**Proteome of cultured human primary skin fibroblasts grown alone (1 to 429 of 6446)**

Primary fibroblasts derived from human foreskin were grown in standard serum-containing medium without cancer cells. They serve as the baseline in a study of how cancer cells hand over mitochondria to neighbouring fibroblasts through thin membrane tubes, pushing them towards a cancer-associated fibroblast state. Whole-cell lysates were analysed.

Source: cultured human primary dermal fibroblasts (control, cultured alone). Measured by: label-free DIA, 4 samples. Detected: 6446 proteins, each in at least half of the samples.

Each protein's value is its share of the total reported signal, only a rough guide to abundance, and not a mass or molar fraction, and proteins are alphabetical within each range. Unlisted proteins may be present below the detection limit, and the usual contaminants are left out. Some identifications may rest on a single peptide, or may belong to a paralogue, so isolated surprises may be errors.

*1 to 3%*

| gene | protein |
| --- | --- |
| ACTB | Actin, cytoplasmic 1 |
| EEF1A1 | Elongation factor 1-alpha 1 |
| GAPDH | Glyceraldehyde-3-phosphate dehydrogenase |
| H2AC11/H2AC12/H2AC14/… | Histone H2A type 1 |
| H2BC12/H2BC5/H2BC4/… | Histone H2B type 1-K |
| H4C1 | Histone H4 |
| PPIA | Peptidyl-prolyl cis-trans isomerase A |
| TUBA1B | Tubulin alpha-1B chain |
| VIM | Vimentin |

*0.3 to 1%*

| gene | protein name |
| --- | --- |
| ACTG1 | Actin, cytoplasmic 2 |
| ANXA2 | Annexin A2 |
| ANXA5 | Annexin A5 |
| CFL1 | Cofilin-1 |
| ENO1 | Alpha-enolase |
| H3C1 | Histone H3.1 |
| HSP90AB1 | Heat shock protein HSP 90-beta |
| HSP90B1 | Endoplasmin |
| HSPA5 | Endoplasmic reticulum chaperone BiP |
| HSPA8 | Heat shock cognate 71 kDa protein |
| LDHA | L-lactate dehydrogenase A chain |
| LMNA | Prelamin-A/C |
| PFN1 | Profilin-1 |
| PKM | Pyruvate kinase PKM |
| SERPINH1 | Serpin H1 |
| TUBB | Tubulin beta chain |
| TUBB4B | Tubulin beta-4B chain |
| UBB/UBC | Polyubiquitin-B |

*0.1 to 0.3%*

| gene name | description |
| --- | --- |
| ACTA2 | Actin, aortic smooth muscle |
| ACTN1 | Alpha-actinin-1 |
| AHNAK | Neuroblast differentiation-associated protein AHNAK |
| AKR1B1 | Aldo-keto reductase family 1 member B1 |
| ALDOA | Fructose-bisphosphate aldolase A |
| ANPEP | Aminopeptidase N |
| ANXA1 | Annexin A1 |
| ANXA6 | Annexin A6 |
| ARF1 | ADP-ribosylation factor 1 |
| ARF4 | ADP-ribosylation factor 4 |
| ARL6IP6 | ADP-ribosylation factor-like protein 6-interacting protein 6 |
| ARPC4 | Actin-related protein 2/3 complex subunit 4 |
| ATP5F1A | ATP synthase F(1) complex subunit alpha, mitochondrial |
| ATP5F1B | ATP synthase F(1) complex subunit beta, mitochondrial |
| CACTIN | Splicing factor Cactin |
| CALD1 | Caldesmon |
| CALR | Calreticulin |
| CANX | Calnexin |
| CAP1 | Adenylyl cyclase-associated protein 1 |
| CAVIN1 | Caveolae-associated protein 1 |
| CCT8 | T-complex protein 1 subunit theta |
| CD44 | CD44 antigen |
| CKAP4 | Cytoskeleton-associated protein 4 |
| CLIC1 | Chloride intracellular channel protein 1 |
| CLTC | Clathrin heavy chain 1 |
| COL1A1 | Collagen alpha-1(I) chain |
| COL6A2 | Collagen alpha-2(VI) chain |
| CRYZ | Quinone oxidoreductase |
| EEF2 | Elongation factor 2 |
| EIF4A1 | Eukaryotic initiation factor 4A-I |
| ENO2 | Gamma-enolase |
| ENSEMBL:ENSBTAP00000024146 | (Bos taurus) similar to alpha-2-macroglobulin isoform 1 |
| FLNA | Filamin-A |
| FLNB | Filamin-B |
| GANAB | Neutral alpha-glucosidase AB |
| GSTO1 | Glutathione S-transferase omega-1 |
| H1-2 | Histone H1.2 |
| H1-5 | Histone H1.5 |
| H2BC11/H2BC17/H2BC3/… | Histone H2B type 1-J |
| HLA-A | HLA class I histocompatibility antigen, A alpha chain |
| HNRNPA1 | Heterogeneous nuclear ribonucleoprotein A1 |
| HNRNPA2B1 | Heterogeneous nuclear ribonucleoproteins A2/B1 |
| HNRNPC | Heterogeneous nuclear ribonucleoproteins C1/C2 |
| HNRNPD | Heterogeneous nuclear ribonucleoprotein D0 |
| HNRNPK | Heterogeneous nuclear ribonucleoprotein K |
| HNRNPU | Heterogeneous nuclear ribonucleoprotein U |
| HSPA1A/HSPA1B | Heat shock 70 kDa protein 1A |
| HSPA2 | Heat shock-related 70 kDa protein 2 |
| HSPA9 | Stress-70 protein, mitochondrial |
| HSPB1 | Heat shock protein beta-1 |
| HSPD1 | 60 kDa heat shock protein, mitochondrial |
| LAMP1 | Lysosome-associated membrane glycoprotein 1 |
| LDHB | L-lactate dehydrogenase B chain |
| LGALS1 | Galectin-1 |
| MDH1 | Malate dehydrogenase, cytoplasmic |
| MYH10 | Myosin-10 |
| MYH9 | Myosin-9 |
| MYL12B/MYL12A | Myosin regulatory light chain 12B |
| MYOF | Myoferlin |
| NCL | Nucleolin |
| NME2 | Nucleoside diphosphate kinase B |
| NPM1 | Nucleophosmin |
| NQO1 | NAD(P)H dehydrogenase [quinone] 1 |
| P4HA1 | Prolyl 4-hydroxylase subunit alpha-1 |
| P4HB | Protein disulfide-isomerase |
| PABPC1 | Polyadenylate-binding protein 1 |
| PCBP1 | Poly(rC)-binding protein 1 |
| PDIA3 | Protein disulfide-isomerase A3 |
| PDIA6 | Protein disulfide-isomerase A6 |
| PPIB | Peptidyl-prolyl cis-trans isomerase B |
| PRDX1 | Peroxiredoxin-1 |
| PRDX6 | Peroxiredoxin-6 |
| RAB1B | Ras-related protein Rab-1B |
| RAB7A | Ras-related protein Rab-7a |
| RACK1 | Small ribosomal subunit protein RACK1 |
| RAN | GTP-binding nuclear protein Ran |
| RDX | Radixin |
| RHOA | Transforming protein RhoA |
| RPL11 | Large ribosomal subunit protein uL5 |
| RPL12 | Large ribosomal subunit protein uL11 |
| RPL13 | Large ribosomal subunit protein eL13 |
| RPL13A | Large ribosomal subunit protein uL13 |
| RPL14 | Large ribosomal subunit protein eL14 |
| RPL15 | Large ribosomal subunit protein eL15 |
| RPL18 | Large ribosomal subunit protein eL18 |
| RPL18A | Large ribosomal subunit protein eL20 |
| RPL22 | Large ribosomal subunit protein eL22 |
| RPL23A | Large ribosomal subunit protein uL23 |
| RPL24 | Large ribosomal subunit protein eL24 |
| RPL27 | Large ribosomal subunit protein eL27 |
| RPL27A | Large ribosomal subunit protein uL15 |
| RPL29 | Large ribosomal subunit protein eL29 |
| RPL30 | Large ribosomal subunit protein eL30 |
| RPL35 | Large ribosomal subunit protein uL29 |
| RPL4 | Large ribosomal subunit protein uL4 |
| RPL6 | Large ribosomal subunit protein eL6 |
| RPL7 | Large ribosomal subunit protein uL30 |
| RPL7A | Large ribosomal subunit protein eL8 |
| RPLP0 | Large ribosomal subunit protein uL10 |
| RPN1 | Dolichyl-diphosphooligosaccharide--protein glycosyltransferase subunit 1 |
| RPS13 | Small ribosomal subunit protein uS15 |
| RPS15A | Small ribosomal subunit protein uS8 |
| RPS18 | Small ribosomal subunit protein uS13 |
| RPS2 | Small ribosomal subunit protein uS5 |
| RPS20 | Small ribosomal subunit protein uS10 |
| RPS25 | Small ribosomal subunit protein eS25 |
| RPS3 | Small ribosomal subunit protein uS3 |
| RPS4X | Small ribosomal subunit protein eS4, X isoform |
| RPS6 | Small ribosomal subunit protein eS6 |
| RPS8 | Small ribosomal subunit protein eS8 |
| RPS9 | Small ribosomal subunit protein uS4 |
| RTN4 | Reticulon-4 |
| S100A4 | Protein S100-A4 |
| SLC25A5 | ADP/ATP translocase 2 |
| SLK | STE20-like serine/threonine-protein kinase |
| TALDO1 | Transaldolase |
| THBS1 | Thrombospondin-1 |
| THY1 | Thy-1 membrane glycoprotein |
| TKT | Transketolase |
| TPM4 | Tropomyosin alpha-4 chain |
| TREMBL:Q3SX28Q5KR48 | (Bos taurus) Tropomyosin 2 |
| TUBB2A | Tubulin beta-2A chain |
| TUBB6 | Tubulin beta-6 chain |
| VAT1 | Synaptic vesicle membrane protein VAT-1 homolog |
| VCP | Transitional endoplasmic reticulum ATPase |
| VDAC1 | Non-selective voltage-gated ion channel VDAC1 |
| YWHAB | 14-3-3 protein beta/alpha |
| YWHAZ | 14-3-3 protein zeta/delta |

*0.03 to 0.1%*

| gene | description |
| --- | --- |
| ACAT1 | Acetyl-CoA acetyltransferase, mitochondrial |
| ACLY | ATP-citrate synthase |
| ACTN2 | Alpha-actinin-2 |
| ACTN4 | Alpha-actinin-4 |
| ACTR2 | Actin-related protein 2 |
| ACTR3 | Actin-related protein 3 |
| ADH5 | Alcohol dehydrogenase class-3 |
| AHCY | Adenosylhomocysteinase |
| AKR1C1 | Aldo-keto reductase family 1 member C1 |
| ALDH1A1 | Aldehyde dehydrogenase 1A1 |
| ALDH2 | Aldehyde dehydrogenase, mitochondrial |
| ALDOC | Fructose-bisphosphate aldolase C |
| ANXA11 | Annexin A11 |
| ANXA4 | Annexin A4 |
| APMAP | Adipocyte plasma membrane-associated protein |
| ARHGAP1 | Rho GTPase-activating protein 1 |
| ARHGDIA | Rho GDP-dissociation inhibitor 1 |
| ARPC1B | Actin-related protein 2/3 complex subunit 1B |
| ARPC2 | Actin-related protein 2/3 complex subunit 2 |
| ATP1A1 | Sodium/potassium-transporting ATPase subunit alpha-1 |
| ATP2A2 | Sarcoplasmic/endoplasmic reticulum calcium ATPase 2 |
| ATP5F1E/ATP5F1EP2 | ATP synthase F(1) complex subunit epsilon, mitochondrial |
| BSG | Basigin |
| C10orf67 | Uncharacterized protein C10orf67, mitochondrial |
| CALU | Calumenin |
| CAPN1 | Calpain-1 catalytic subunit |
| CAPN2 | Calpain-2 catalytic subunit |
| CAPZA1 | F-actin-capping protein subunit alpha-1 |
| CAPZB | F-actin-capping protein subunit beta |
| CAV1 | Caveolin-1 |
| CAVIN3 | Caveolae-associated protein 3 |
| CBR1 | Carbonyl reductase [NADPH] 1 |
| CCT3 | T-complex protein 1 subunit gamma |
| CCT4 | T-complex protein 1 subunit delta |
| CCT6A | T-complex protein 1 subunit zeta |
| CCT7 | T-complex protein 1 subunit eta |
| CD63 | CD63 antigen |
| CDC37 | Hsp90 co-chaperone Cdc37 |
| CDC42 | Cell division control protein 42 homolog |
| CLIC4 | Chloride intracellular channel protein 4 |
| CNN2 | Calponin-2 |
| CNTNAP4 | Contactin-associated protein-like 4 |
| COL1A2 | Collagen alpha-2(I) chain |
| COL2A1 | Collagen alpha-1(II) chain |
| COL6A1 | Collagen alpha-1(VI) chain |
| COL6A3 | Collagen alpha-3(VI) chain |
| COPA | Coatomer subunit alpha |
| COPB2 | Coatomer subunit beta' |
| CORO1C | Coronin-1C |
| COTL1 | Coactosin-like protein |
| COX4I1 | Cytochrome c oxidase subunit 4 isoform 1, mitochondrial |
| CROCC | Rootletin |
| CS | Citrate synthase, mitochondrial |
| CSRP1 | Cysteine and glycine-rich protein 1 |
| CTSB | Cathepsin B |
| CTSD | Cathepsin D |
| CTTN | Src substrate cortactin |
| CYB5R3 | NADH-cytochrome b5 reductase 3 |
| DARS1 | Aspartate--tRNA ligase, cytoplasmic |
| DDOST | Dolichyl-diphosphooligosaccharide--protein glycosyltransferase 48 kDa subunit |
| DDX17 | Probable ATP-dependent RNA helicase DDX17 |
| DDX39A | ATP-dependent RNA helicase DDX39A |
| DDX3X | ATP-dependent RNA helicase DDX3X |
| DDX5 | Probable ATP-dependent RNA helicase DDX5 |
| DHX9 | ATP-dependent RNA helicase A |
| DLST | Dihydrolipoyllysine-residue succinyltransferase component of 2-oxoglutarate dehydrogenase complex, mitochondrial |
| DPYSL2 | Dihydropyrimidinase-related protein 2 |
| DSTN | Destrin |
| DYNC1H1 | Cytoplasmic dynein 1 heavy chain 1 |
| EEF1D | Elongation factor 1-delta |
| EEF1G | Elongation factor 1-gamma |
| EFTUD2 | 116 kDa U5 small nuclear ribonucleoprotein component |
| EHD2 | EH domain-containing protein 2 |
| EHD3 | EH domain-containing protein 3 |
| EIF5A | Eukaryotic translation initiation factor 5A-1 |
| EIF6 | Eukaryotic translation initiation factor 6 |
| ENSEMBL:ENSBTAP00000011213 | (Bos taurus) similar to apolipoprotein B, partial |
| ENSEMBL:ENSBTAP00000025008 | (Bos taurus) hypothetical protein |
| EPRS1 | Bifunctional glutamate/proline--tRNA ligase |
| ERLEC1 | Endoplasmic reticulum lectin 1 |
| ERP29 | Endoplasmic reticulum resident protein 29 |
| ETFA | Electron transfer flavoprotein subunit alpha, mitochondrial |
| FASN | Fatty acid synthase |
| FAU | Ubiquitin-like FUBI-ribosomal protein eS30 fusion protein |
| FBL | rRNA 2'-O-methyltransferase fibrillarin |
| FKBP10 | Peptidyl-prolyl cis-trans isomerase FKBP10 |
| FKBP9 | Peptidyl-prolyl cis-trans isomerase FKBP9 |
| FLNC | Filamin-C |
| FSCN1 | Fascin |
| G6PD | Glucose-6-phosphate 1-dehydrogenase |
| GDI2 | Rab GDP dissociation inhibitor beta |
| GLUD1 | Glutamate dehydrogenase 1, mitochondrial |
| GNAI2 | Guanine nucleotide-binding protein G(i) subunit alpha-2 |
| GNB1 | Guanine nucleotide-binding protein G(I)/G(S)/G(T) subunit beta-1 |
| GNB2 | Guanine nucleotide-binding protein G(I)/G(S)/G(T) subunit beta-2 |
| GOT2 | Aspartate aminotransferase, mitochondrial |
| GPNMB | Transmembrane glycoprotein NMB |
| GPX8 | Probable glutathione peroxidase 8 |
| GSTP1 | Glutathione S-transferase P |
| GTPBP6 | Putative GTP-binding protein 6 |
| H1-3 | Histone H1.3 |
| H3-7 | Histone H3-7 |
| HADHB | Trifunctional enzyme subunit beta, mitochondrial |
| HDLBP | Vigilin |
| HK1 | Hexokinase-1 |
| HLA-B | HLA class I histocompatibility antigen, B alpha chain |
| HM13 | Signal peptide peptidase |
| HMGB1 | High mobility group protein B1 |
| HNRNPA3 | Heterogeneous nuclear ribonucleoprotein A3 |
| HNRNPDL | Heterogeneous nuclear ribonucleoprotein D-like |
| HNRNPH1 | Heterogeneous nuclear ribonucleoprotein H |
| HNRNPL | Heterogeneous nuclear ribonucleoprotein L |
| HNRNPM | Heterogeneous nuclear ribonucleoprotein M |
| HSP90AA1 | Heat shock protein HSP 90-alpha |
| HSP90AB2P | Putative heat shock protein HSP 90-beta 2 |
| HSPA4 | Heat shock 70 kDa protein 4 |
| HSPE1 | 10 kDa heat shock protein, mitochondrial |
| IARS1 | Isoleucine--tRNA ligase, cytoplasmic |
| IDH1 | Isocitrate dehydrogenase [NADP] cytoplasmic |
| IKBIP | Inhibitor of nuclear factor kappa-B kinase-interacting protein |
| IQGAP1 | Ras GTPase-activating-like protein IQGAP1 |
| ITGB1 | Integrin beta-1 |
| LAMA4 | Laminin subunit alpha-4 |
| LRRC59 | Leucine-rich repeat-containing protein 59 |
| MACROH2A1 | Core histone macro-H2A.1 |
| MAP4 | Microtubule-associated protein 4 |
| MDH2 | Malate dehydrogenase, mitochondrial |
| MGST1 | Microsomal glutathione S-transferase 1 |
| MIF | Macrophage migration inhibitory factor |
| MMP14 | Matrix metalloproteinase-14 |
| MSN | Moesin |
| MT-CO2 | Cytochrome c oxidase subunit 2 |
| MTHFD1 | C-1-tetrahydrofolate synthase, cytoplasmic |
| MUC16 | Mucin-16 |
| MVP | Major vault protein |
| MYADM | Myeloid-associated differentiation marker |
| MYH11 | Myosin-11 |
| NACA | Nascent polypeptide-associated complex subunit alpha, muscle-specific form |
| NAMPT | Nicotinamide phosphoribosyltransferase |
| NNMT | Nicotinamide N-methyltransferase |
| NONO | Non-POU domain-containing octamer-binding protein |
| NT5E | 5'-nucleotidase |
| NUP205 | Nuclear pore complex protein Nup205 |
| P4HA2 | Prolyl 4-hydroxylase subunit alpha-2 |
| PARK7 | Parkinson disease protein 7 |
| PCBP2 | Poly(rC)-binding protein 2 |
| PDIA4 | Protein disulfide-isomerase A4 |
| PGAM1 | Phosphoglycerate mutase 1 |
| PGK1 | Phosphoglycerate kinase 1 |
| PHB2 | Prohibitin-2 |
| PHGDH | D-3-phosphoglycerate dehydrogenase |
| PLEC | Plectin |
| PLOD1 | Procollagen-lysine,2-oxoglutarate 5-dioxygenase 1 |
| PLS3 | Plastin-3 |
| PMPCA | Mitochondrial-processing peptidase subunit alpha |
| PRKCSH | Glucosidase 2 subunit beta |
| PRPF39 | Pre-mRNA-processing factor 39 |
| PSMA1 | Proteasome subunit alpha type-1 |
| PSMA3 | Proteasome subunit alpha type-3 |
| PSMA4 | Proteasome subunit alpha type-4 |
| PSMA7 | Proteasome subunit alpha type-7 |
| PSMB4 | Proteasome subunit beta type-4 |
| PSMB6 | Proteasome subunit beta type-6 |
| PTBP1 | Polypyrimidine tract-binding protein 1 |
| PTGES3 | Prostaglandin E synthase 3 |
| PTPRD | Receptor-type tyrosine-protein phosphatase delta |
| QARS1 | Glutamine--tRNA ligase |
| RAB11A | Ras-related protein Rab-11A |
| RAB2A | Ras-related protein Rab-2A |
| RAB3GAP1 | Rab3 GTPase-activating protein catalytic subunit |
| RAB5A | Ras-related protein Rab-5A |
| RAC1 | Ras-related C3 botulinum toxin substrate 1 |
| RAP1B | Ras-related protein Rap-1b |
| RBMX | RNA-binding motif protein, X chromosome |
| RHOC | Rho-related GTP-binding protein RhoC |
| RNH1 | Ribonuclease inhibitor |
| RPL10 | Large ribosomal subunit protein uL16 |
| RPL10A | Large ribosomal subunit protein uL1 |
| RPL19 | Large ribosomal subunit protein eL19 |
| RPL21 | Large ribosomal subunit protein eL21 |
| RPL23 | Large ribosomal subunit protein uL14 |
| RPL26 | Large ribosomal subunit protein uL24 |
| RPL28 | Large ribosomal subunit protein eL28 |
| RPL3 | Large ribosomal subunit protein uL3 |
| RPL31 | Large ribosomal subunit protein eL31 |
| RPL32 | Large ribosomal subunit protein eL32 |
| RPL34 | Large ribosomal subunit protein eL34 |
| RPL35A | Large ribosomal subunit protein eL33 |
| RPL36 | Large ribosomal subunit protein eL36 |
| RPL38 | Large ribosomal subunit protein eL38 |
| RPL39/RPL39P5 | Large ribosomal subunit protein eL39 |
| RPL5 | Large ribosomal subunit protein uL18 |
| RPL8 | Large ribosomal subunit protein uL2 |
| RPL9 | Large ribosomal subunit protein uL6 |
| RPLP1 | Large ribosomal subunit protein P1 |
| RPN2 | Dolichyl-diphosphooligosaccharide--protein glycosyltransferase subunit 2 |
| RPS10 | Small ribosomal subunit protein eS10 |
| RPS11 | Small ribosomal subunit protein uS17 |
| RPS14 | Small ribosomal subunit protein uS11 |
| RPS16 | Small ribosomal subunit protein uS9 |
| RPS17 | Small ribosomal subunit protein eS17 |
| RPS19 | Small ribosomal subunit protein eS19 |
| RPS23 | Small ribosomal subunit protein uS12 |
| RPS26 | Small ribosomal subunit protein eS26 |
| RPS27L | Ribosomal protein eS27-like |
| RPS28 | Small ribosomal subunit protein eS28 |
| RPS3A | Small ribosomal subunit protein eS1 |
| RPS5 | Small ribosomal subunit protein uS7 |
| RPS7 | Small ribosomal subunit protein eS7 |
| RPSA | Small ribosomal subunit protein uS2 |
| SAR1A | Small COPII coat GTPase SAR1A |
| SCP2 | Sterol carrier protein 2 |
| SDCBP | Syntenin-1 |
| SEC11A | Signal peptidase complex catalytic subunit SEC11A |
| SEC22B | Vesicle-trafficking protein SEC22b |
| SEC23A | Protein transport protein Sec23A |
| SEC24D | Protein transport protein Sec24D |
| SEC31A | Protein transport protein Sec31A |
| SEC61B | Protein transport protein Sec61 subunit beta |
| SEPTIN2 | Septin-2 |
| SEPTIN9 | Septin-9 |
| SERPINB2 | Plasminogen activator inhibitor 2 |
| SERPINB6 | Serpin B6 |
| SFPQ | Splicing factor, proline- and glutamine-rich |
| SFXN3 | Sideroflexin-3 |
| SH3BGRL3 | SH3 domain-binding glutamic acid-rich-like protein 3 |
| SH3GLB1 | Endophilin-B1 |
| SHMT2 | Serine hydroxymethyltransferase, mitochondrial |
| SLC25A3 | Solute carrier family 25 member 3 |
| SLC25A4 | ADP/ATP translocase 1 |
| SLC25A6 | ADP/ATP translocase 3 |
| SLC2A6 | Solute carrier family 2, facilitated glucose transporter member 6 |
| SLC33A1 | Acetyl-coenzyme A transporter 1 |
| SND1 | Staphylococcal nuclease domain-containing protein 1 |
| SNRPD3 | Small nuclear ribonucleoprotein Sm D3 |
| SOD2 | Superoxide dismutase [Mn], mitochondrial |
| SPTBN1 | Spectrin beta chain, non-erythrocytic 1 |
| SQSTM1 | Sequestosome-1 |
| SRSF11 | Serine/arginine-rich splicing factor 11 |
| SRSF3 | Serine/arginine-rich splicing factor 3 |
| SSR1 | Translocon-associated protein subunit alpha |
| ST13 | Hsc70-interacting protein |
| STAT1 | Signal transducer and activator of transcription 1-alpha/beta |
| STIP1 | Stress-induced-phosphoprotein 1 |
| STOM | Stomatin |
| STT3A | Dolichyl-diphosphooligosaccharide--protein glycosyltransferase subunit STT3A |
| SURF4 | Surfeit locus protein 4 |
| SYNCRIP | Heterogeneous nuclear ribonucleoprotein Q |
| TAGLN | Transgelin |
| TCP1 | T-complex protein 1 subunit alpha |
| TFRC | Transferrin receptor protein 1 |
| TGFBR2 | TGF-beta receptor type-2 |
| TGM2 | Protein-glutamine gamma-glutamyltransferase 2 |
| TLN1 | Talin-1 |
| TMED10 | Transmembrane emp24 domain-containing protein 10 |
| TMPO | Lamina-associated polypeptide 2, isoforms beta/gamma |
| TMSB10 | Thymosin beta-10 |
| TP53BP1 | TP53-binding protein 1 |
| TPI1 | Triosephosphate isomerase |
| TPM3 | Tropomyosin alpha-3 chain |
| TREMBL:Q0V8M9Q9TRI0 | (Bos taurus) similar to inter-alpha (globulin) inhibitor H3 isoform 2 |
| TUBA1C | Tubulin alpha-1C chain |
| TXN | Thioredoxin |
| TXNDC5 | Thioredoxin domain-containing protein 5 |
| UBA1 | Ubiquitin-like modifier-activating enzyme 1 |
| UGDH | UDP-glucose 6-dehydrogenase |
| UGP2 | UTP--glucose-1-phosphate uridylyltransferase |
| UPF2 | Regulator of nonsense transcripts 2 |
| VCL | Vinculin |
| VDAC2 | Non-selective voltage-gated ion channel VDAC2 |
| VN1R5 | Vomeronasal type-1 receptor 5 |
| VPS35 | Vacuolar protein sorting-associated protein 35 |
| WDR1 | WD repeat-containing protein 1 |
| YBX1 | Y-box-binding protein 1 |

Vimentin, the intermediate filament typical of mesenchymal cells, ranks near the top with actin, tubulins, histones and glycolytic enzymes. The collagen-folding machinery of a matrix-producing cell is also prominent, including the collagen chaperone SERPINH1 (HSP47), prolyl 4-hydroxylase subunit P4HA1 and cyclophilin B (PPIB). Aminopeptidase N (ANPEP, CD13), a common fibroblast surface marker, ranks among the abundant proteins as well.